TG 16:0_18:1_19:1

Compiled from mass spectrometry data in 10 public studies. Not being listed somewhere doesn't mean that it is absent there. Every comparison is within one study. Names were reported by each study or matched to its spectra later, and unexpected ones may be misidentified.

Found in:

- MIA PaCa-2 cells (Homo sapiens) [2 studies]
- blood serum (Mus musculus) [2 studies]
- head (Drosophila melanogaster) [1 study]
- HEK293 cells (Homo sapiens) [1 study]
- A375 cells (Homo sapiens) [1 study]
- blood plasma (Homo sapiens) [1 study]
- PANC-1 cells (Homo sapiens) [1 study]
- adrenal gland (Mus musculus) [1 study]
- brown adipose tissue (Mus musculus) [1 study]
- ear skin (Mus musculus) [1 study]
- eye (Mus musculus) [1 study]
- kidney (Mus musculus) [1 study]
- liver (Mus musculus) [1 study]
- skeletal muscle (Mus musculus) [1 study]
- small intestine (Mus musculus) [1 study]
- testis (Mus musculus) [1 study]
- white adipose tissue (Mus musculus) [1 study]
- adipose tissue (Mus musculus) [1 study]
- perigonadal white adipose tissue (Mus musculus) [1 study]

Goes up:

- diabetic kidney disease vs healthy control [blood plasma of adult human donors]: 1.6x (n=15)

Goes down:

- Fads2 knockout vs wild type [liver of 8-10 week old male C57BL/6J mice]: 1.8x (n=3)